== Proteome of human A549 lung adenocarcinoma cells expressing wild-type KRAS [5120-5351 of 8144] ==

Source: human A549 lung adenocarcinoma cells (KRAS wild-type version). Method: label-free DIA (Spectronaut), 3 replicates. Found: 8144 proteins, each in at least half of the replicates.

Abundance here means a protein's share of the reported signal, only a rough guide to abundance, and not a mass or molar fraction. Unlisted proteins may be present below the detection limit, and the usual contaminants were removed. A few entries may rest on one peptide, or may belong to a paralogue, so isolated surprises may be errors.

5120. MED18 – Mediator of RNA polymerase II transcription subunit 18 | 14 ppm
5121. THAP12 – 52 kDa repressor of the inhibitor of the protein kinase | 14 ppm
5122. FTSJ1 – tRNA (cytidine(32)/guanosine(34)-2'-O)-methyltransferase | 14 ppm
5123. AFTPH – Aftiphilin | 14 ppm
5124. ACSS1 – Acetyl-coenzyme A synthetase 2-like, mitochondrial | 14 ppm
5125. INTS4 – Integrator complex subunit 4 | 14 ppm
5126. ATG13 – Autophagy-related protein 13 | 14 ppm
5127. TLK1 – Serine/threonine-protein kinase tousled-like 1 | 14 ppm
5128. G6PC3 – Glucose-6-phosphatase 3 | 14 ppm
5129. FHIP2B – FHF complex subunit HOOK-interacting protein 2B | 14 ppm
5130. ZFTRAF1 – Zinc finger TRAF-type-containing protein 1 | 14 ppm
5131. SUGP2 – SURP and G-patch domain-containing protein 2 | 14 ppm
5132. KCTD5 – BTB/POZ domain-containing protein KCTD5 | 14 ppm
5133. POT1 – Protection of telomeres protein 1 | 14 ppm
5134. KIAA1217 – Sickle tail protein homolog | 14 ppm
5135. SLC39A10 – Zinc transporter ZIP10 | 14 ppm
5136. AMIGO2 – Amphoterin-induced protein 2 | 14 ppm
5137. PACC1 – Proton-activated chloride channel | 14 ppm
5138. PLD1 – Phospholipase D1 | 14 ppm
5139. RNF149 – E3 ubiquitin-protein ligase RNF149 | 14 ppm
5140. FOXK2 – Forkhead box protein K2 | 14 ppm
5141. FAM8A1 – Protein FAM8A1 | 14 ppm
5142. CHAF1B – Chromatin assembly factor 1 subunit B | 14 ppm
5143. ATP7A – Copper-transporting ATPase 1 | 14 ppm
5144. PDS5B – Sister chromatid cohesion protein PDS5 homolog B | 14 ppm
5145. DYRK1A – Dual specificity tyrosine-phosphorylation-regulated kinase 1A | 14 ppm
5146. HDDC3 – Guanosine-3',5'-bis(diphosphate) 3'-pyrophosphohydrolase MESH1 | 14 ppm
5147. DIPK1A – Divergent protein kinase domain 1A | 14 ppm
5148. FANCG – Fanconi anemia group G protein | 14 ppm
5149. FBLIM1 – Filamin-binding LIM protein 1 | 14 ppm
5150. KXD1 – KxDL motif-containing protein 1 | 14 ppm
5151. CHTF18 – Chromosome transmission fidelity protein 18 homolog | 14 ppm
5152. STEEP1 – STING ER exit protein | 14 ppm
5153. LAPTM4B – Lysosomal-associated transmembrane protein 4B | 14 ppm
5154. SPECC1L – Cytospin-A | 14 ppm
5155. UBR3 – E3 ubiquitin-protein ligase UBR3 | 14 ppm
5156. WBP4 – WW domain-binding protein 4 | 14 ppm
5157. PPP2R5B – Serine/threonine-protein phosphatase 2A 56 kDa regulatory subunit beta isoform | 14 ppm
5158. IFT57 – Intraflagellar transport protein 57 homolog | 14 ppm
5159. LGALSL – Galectin-related protein | 14 ppm
5160. VARS2 – Valine--tRNA ligase, mitochondrial | 14 ppm
5161. ZBED1 – E3 SUMO-protein ligase ZBED1 | 14 ppm
5162. CZIB – CXXC motif containing zinc binding protein | 14 ppm
5163. HYPK – Huntingtin-interacting protein K | 14 ppm
5164. DAPK3 – Death-associated protein kinase 3 | 14 ppm
5165. NFX1 – Transcriptional repressor NF-X1 | 14 ppm
5166. ZNF830 – Zinc finger protein 830 | 14 ppm
5167. DSCC1 – Sister chromatid cohesion protein DCC1 | 14 ppm
5168. TBPL1 – TATA box-binding protein-like 1 | 14 ppm
5169. IFT81 – Intraflagellar transport protein 81 homolog | 14 ppm
5170. DNAJB2 – DnaJ homolog subfamily B member 2 | 14 ppm
5171. CNRIP1 – CB1 cannabinoid receptor-interacting protein 1 | 14 ppm
5172. LYN – Tyrosine-protein kinase Lyn | 14 ppm
5173. MYCBP2 – E3 ubiquitin-protein ligase MYCBP2 | 14 ppm
5174. PXMP2 – Peroxisomal membrane protein 2 | 14 ppm
5175. RAB27A – Ras-related protein Rab-27A | 14 ppm
5176. ATRN – Attractin | 13 ppm
5177. MTARC2 – Mitochondrial amidoxime reducing component 2 | 13 ppm
5178. KATNA1 – Katanin p60 ATPase-containing subunit A1 | 13 ppm
5179. COQ3 – Ubiquinone biosynthesis O-methyltransferase, mitochondrial | 13 ppm
5180. TSC22D1 – TSC22 domain family protein 1 | 13 ppm
5181. IFT122 – Intraflagellar transport protein 122 homolog | 13 ppm
5182. TGS1 – Trimethylguanosine synthase | 13 ppm
5183. SBF1 – Myotubularin-related protein 5 | 13 ppm
5184. SNTB1 – Beta-1-syntrophin | 13 ppm
5185. NLRX1 – NLR family member X1 | 13 ppm
5186. AGMAT – Guanidino acid hydrolase, mitochondrial | 13 ppm
5187. ENOSF1 – Mitochondrial enolase superfamily member 1 | 13 ppm
5188. CGN – Cingulin | 13 ppm
5189. GPX2 – Glutathione peroxidase 2 | 13 ppm
5190. GEMIN7 – Gem-associated protein 7 | 13 ppm
5191. APLP2 – Amyloid beta precursor like protein 2 | 13 ppm
5192. SYNC – Syncoilin | 13 ppm
5193. MIER1 – Mesoderm induction early response protein 1 | 13 ppm
5194. MGAM – Maltase-glucoamylase | 13 ppm
5195. COMMD1 – COMM domain-containing protein 1 | 13 ppm
5196. CHST14 – Carbohydrate sulfotransferase 14 | 13 ppm
5197. MTMR12 – Myotubularin-related protein 12 | 13 ppm
5198. RAB33B – Ras-related protein Rab-33B | 13 ppm
5199. ASXL3 – Putative Polycomb group protein ASXL3 | 13 ppm
5200. CNNM3 – Metal transporter CNNM3 | 13 ppm
5201. DMAP1 – DNA methyltransferase 1-associated protein 1 | 13 ppm
5202. FAS – Tumor necrosis factor receptor superfamily member 6 | 13 ppm
5203. TYK2 – Non-receptor tyrosine-protein kinase TYK2 | 13 ppm
5204. ERCC3 – General transcription and DNA repair factor IIH helicase/translocase subunit XPB | 13 ppm
5205. IFT22 – Intraflagellar transport protein 22 homolog | 13 ppm
5206. ZDHHC17 – Palmitoyltransferase ZDHHC17 | 13 ppm
5207. KLHL11 – Kelch-like protein 11 | 13 ppm
5208. SYTL2 – Synaptotagmin-like protein 2 | 13 ppm
5209. MAN1A2 – Mannosyl-oligosaccharide 1,2-alpha-mannosidase IB | 13 ppm
5210. SMPD1 – Sphingomyelin phosphodiesterase | 13 ppm
5211. ZSWIM8 – Zinc finger SWIM domain-containing protein 8 | 13 ppm
5212. CRELD2 – Protein disulfide isomerase CRELD2 | 13 ppm
5213. THEM4 – Acyl-coenzyme A thioesterase THEM4 | 13 ppm
5214. LAMTOR4 – Ragulator complex protein LAMTOR4 | 13 ppm
5215. TTC26 | 13 ppm
5216. DSN1 – Kinetochore-associated protein DSN1 homolog | 13 ppm
5217. PDK2 – [Pyruvate dehydrogenase (acetyl-transferring)] kinase isozyme 2, mitochondrial | 13 ppm
5218. ANKMY2 – Ankyrin repeat and MYND domain-containing protein 2 | 13 ppm
5219. NDC80 – Kinetochore protein NDC80 homolog | 13 ppm
5220. BCAR3 – Breast cancer anti-estrogen resistance protein 3 | 13 ppm
5221. LRCH1 – Leucine-rich repeat and calponin homology domain-containing protein 1 | 13 ppm
5222. MAN1B1 – Endoplasmic reticulum mannosyl-oligosaccharide 1,2-alpha-mannosidase | 13 ppm
5223. SP110 – Sp110 nuclear body protein | 13 ppm
5224. ARSL – Arylsulfatase L | 13 ppm
5225. LONRF3 – LON peptidase N-terminal domain and RING finger protein 3 | 13 ppm
5226. GOLM2 – Protein GOLM2 | 13 ppm
5227. ZNRF2 – E3 ubiquitin-protein ligase ZNRF2 | 13 ppm
5228. DCAKD – Dephospho-CoA kinase domain-containing protein | 13 ppm
5229. KDM4B – Lysine-specific demethylase 4B | 13 ppm
5230. SLC49A4 – Solute carrier family 49 member 4 | 13 ppm
5231. TUFT1 – Tuftelin | 13 ppm
5232. PAFAH2 – Platelet-activating factor acetylhydrolase 2, cytoplasmic | 13 ppm
5233. CBX5 – Chromobox protein homolog 5 | 13 ppm
5234. CDK8 – Cyclin-dependent kinase 8 | 13 ppm
5235. NUDT12 – NAD-capped RNA hydrolase NUDT12 | 13 ppm
5236. RBBP6 – E3 ubiquitin-protein ligase RBBP6 | 13 ppm
5237. DTWD2 – tRNA-uridine aminocarboxypropyltransferase 2 | 13 ppm
5238. SLC38A1 – Sodium-coupled neutral amino acid symporter 1 | 13 ppm
5239. EPB41L5 – Band 4.1-like protein 5 | 13 ppm
5240. TRPT1 – tRNA 2'-phosphotransferase 1 | 13 ppm
5241. TSPAN13 – Tetraspanin-13 | 13 ppm
5242. MYO5B – Unconventional myosin-Vb | 13 ppm
5243. ATP13A3 – Polyamine-transporting ATPase 13A3 | 13 ppm
5244. NSUN6 – tRNA (cytosine(72)-C(5))-methyltransferase NSUN6 | 13 ppm
5245. HMGN5 – High mobility group nucleosome-binding domain-containing protein 5 | 13 ppm
5246. DGLUCY – D-glutamate cyclase, mitochondrial | 13 ppm
5247. RXRA – Retinoic acid receptor RXR-alpha | 13 ppm
5248. TRAPPC13 – Trafficking protein particle complex subunit 13 | 13 ppm
5249. FBXO38 – F-box only protein 38 | 13 ppm
5250. MANEA – Glycoprotein endo-alpha-1,2-mannosidase | 13 ppm
5251. DDX10 – Probable ATP-dependent RNA helicase DDX10 | 13 ppm
5252. TPRG1L – Tumor protein p63-regulated gene 1-like protein | 13 ppm
5253. NDRG2 – Protein NDRG2 | 13 ppm
5254. SURF2 – Surfeit locus protein 2 | 13 ppm
5255. MICOS13 – MICOS complex subunit MIC13 | 13 ppm
5256. CPNE7 – Copine-7 | 13 ppm
5257. PRKAA2 – 5'-AMP-activated protein kinase catalytic subunit alpha-2 | 13 ppm
5258. IGFBP7 – Insulin-like growth factor-binding protein 7 | 13 ppm
5259. CWF19L2 – CWF19-like protein 2 | 13 ppm
5260. SLC16A12 – Monocarboxylate transporter 12 | 13 ppm
5261. UHRF2 – E3 ubiquitin-protein ligase UHRF2 | 13 ppm
5262. RBM24 – RNA-binding protein 24 | 13 ppm
5263. POM121C – Nuclear envelope pore membrane protein POM 121C | 13 ppm
5264. NAF1 – H/ACA ribonucleoprotein complex non-core subunit NAF1 | 13 ppm
5265. PLCB4 – 1-phosphatidylinositol 4,5-bisphosphate phosphodiesterase beta-4 | 13 ppm
5266. FANCA – Fanconi anemia group A protein | 13 ppm
5267. RPUSD4 – Pseudouridylate synthase RPUSD4, mitochondrial | 13 ppm
5268. DAG1 – Dystroglycan 1 | 13 ppm
5269. MTMR10 – Myotubularin-related protein 10 | 13 ppm
5270. EPHX2 – Bifunctional epoxide hydrolase 2 | 13 ppm
5271. MAP2K7 – Dual specificity mitogen-activated protein kinase kinase 7 | 13 ppm
5272. GPR18 – N-arachidonyl glycine receptor | 13 ppm
5273. MTFR1L – Mitochondrial fission regulator 1-like | 13 ppm
5274. GGA1 – ADP-ribosylation factor-binding protein GGA1 | 13 ppm
5275. CDK5RAP2 – CDK5 regulatory subunit-associated protein 2 | 13 ppm
5276. ITFG1 – T-cell immunomodulatory protein | 13 ppm
5277. TRIM13 – E3 ubiquitin-protein ligase TRIM13 | 13 ppm
5278. TAF6L – TAF6-like RNA polymerase II p300/CBP-associated factor-associated factor 65 kDa subunit 6L | 13 ppm
5279. SURF6 – Surfeit locus protein 6 | 13 ppm
5280. TRAF6 – TNF receptor-associated factor 6 | 13 ppm
5281. TGFB1 – Transforming growth factor beta-1 proprotein | 13 ppm
5282. RCCD1 – RCC1 domain-containing protein 1 | 13 ppm
5283. SLC37A4 – Glucose-6-phosphate exchanger SLC37A4 | 13 ppm
5284. PATZ1 – POZ-, AT hook-, and zinc finger-containing protein 1 | 13 ppm
5285. TTC39C – Tetratricopeptide repeat protein 39C | 13 ppm
5286. LRRC14 – Leucine-rich repeat-containing protein 14 | 13 ppm
5287. HDHD2 – Haloacid dehalogenase-like hydrolase domain-containing protein 2 | 13 ppm
5288. NUDT4B – Diphosphoinositol polyphosphate phosphohydrolase NUDT4B | 13 ppm
5289. BRD7 – Bromodomain-containing protein 7 | 13 ppm
5290. LRRC8D – Volume-regulated anion channel subunit LRRC8D | 13 ppm
5291. TRAPPC6A – Trafficking protein particle complex subunit 6A | 13 ppm
5292. REEP6 – Receptor expression-enhancing protein 6 | 13 ppm, detected in 2 of 3
5293. CYP4F11 – Cytochrome P450 4F11 | 13 ppm
5294. GCFC2 – Intron Large complex component GCFC2 | 13 ppm
5295. PWP2 – Periodic tryptophan protein 2 homolog | 13 ppm
5296. NUBPL – Iron-sulfur cluster transfer protein NUBPL | 13 ppm
5297. TMEM120A – Transmembrane protein 120A | 13 ppm
5298. MED13 – Mediator of RNA polymerase II transcription subunit 13 | 13 ppm
5299. NKAP – NF-kappa-B-activating protein | 13 ppm
5300. TMEM104 – Transmembrane protein 104 | 13 ppm
5301. COQ7 – NADPH-dependent 3-demethoxyubiquinone 3-hydroxylase, mitochondrial | 13 ppm
5302. ARL6 – ADP-ribosylation factor-like protein 6 | 13 ppm
5303. ANAPC15 – Anaphase-promoting complex subunit 15 | 13 ppm
5304. SH2B1 – SH2B adapter protein 1 | 13 ppm
5305. IL6ST – Interleukin-6 receptor subunit beta | 13 ppm
5306. PARP2 – Poly [ADP-ribose] polymerase 2 | 13 ppm
5307. UQCC5 – Ubiquinol-cytochrome c reductase complex assembly factor 5 | 13 ppm
5308. PIK3CA – Phosphatidylinositol 4,5-bisphosphate 3-kinase catalytic subunit alpha isoform | 13 ppm
5309. KAT2A – Histone acetyltransferase KAT2A | 13 ppm
5310. LRRC42 – Leucine-rich repeat-containing protein 42 | 13 ppm
5311. FBXO2 – F-box only protein 2 | 13 ppm
5312. CHDH – Choline dehydrogenase, mitochondrial | 13 ppm
5313. KATNB1 – Katanin p80 WD40 repeat-containing subunit B1 | 13 ppm
5314. CHML – Rab proteins geranylgeranyltransferase component A 2 | 13 ppm
5315. TMEM19 – Transmembrane protein 19 | 13 ppm
5316. SLC30A9 – Proton-coupled zinc antiporter SLC30A9, mitochondrial | 13 ppm
5317. DOLPP1 – Dolichyldiphosphatase 1 | 13 ppm
5318. ZFP36L1 – mRNA decay activator protein ZFP36L1 | 13 ppm
5319. ABCG2 – Broad substrate specificity ATP-binding cassette transporter ABCG2 | 13 ppm
5320. TRAPPC9 – Trafficking protein particle complex subunit 9 | 13 ppm
5321. FZD6 – Frizzled-6 | 13 ppm
5322. PDSS1 – All trans-polyprenyl-diphosphate synthase PDSS1 | 12 ppm
5323. SELENOO – Protein adenylyltransferase SelO, mitochondrial | 12 ppm
5324. ARV1 – Protein ARV1 | 12 ppm
5325. SPTY2D1 – Protein SPT2 homolog | 12 ppm
5326. NCOA3 – Nuclear receptor coactivator 3 | 12 ppm
5327. ENTPD6 – Ectonucleoside triphosphate diphosphohydrolase 6 | 12 ppm
5328. PDE3A – cGMP-inhibited 3',5'-cyclic phosphodiesterase 3A | 12 ppm
5329. GPC1 – Glypican-1 | 12 ppm
5330. RABL2A – Rab-like protein 2A | 12 ppm
5331. TM4SF4 – Transmembrane 4 L6 family member 4 | 12 ppm
5332. TRMT2B – tRNA (uracil-5-)-methyltransferase homolog B | 12 ppm
5333. GULP1 – PTB domain-containing engulfment adapter protein 1 | 12 ppm
5334. SARM1 – NAD(+) hydrolase SARM1 | 12 ppm
5335. LAMB2 – Laminin subunit beta-2 | 12 ppm
5336. ARNT – Aryl hydrocarbon receptor nuclear translocator | 12 ppm
5337. CDC42BPA – Serine/threonine-protein kinase MRCK alpha | 12 ppm
5338. GPR107 – Protein GPR107 | 12 ppm
5339. D2HGDH – D-2-hydroxyglutarate dehydrogenase, mitochondrial | 12 ppm
5340. MACO1 – Macoilin | 12 ppm
5341. TAF2 – Transcription initiation factor TFIID subunit 2 | 12 ppm
5342. PHF21A – PHD finger protein 21A | 12 ppm
5343. TUT4 – Terminal uridylyltransferase 4 | 12 ppm
5344. MTFMT – Methionyl-tRNA formyltransferase, mitochondrial | 12 ppm
5345. SLC7A6OS – Probable RNA polymerase II nuclear localization protein SLC7A6OS | 12 ppm
5346. RPUSD3 – Mitochondrial mRNA pseudouridine synthase RPUSD3 | 12 ppm
5347. TMEM237 – Transmembrane protein 237 | 12 ppm
5348. HINT3 – Adenosine 5'-monophosphoramidase HINT3 | 12 ppm
5349. RBSN – Rabenosyn-5 | 12 ppm
5350. PRKAG2 – 5'-AMP-activated protein kinase subunit gamma-2 | 12 ppm
5351. JUNB – Transcription factor JunB | 12 ppm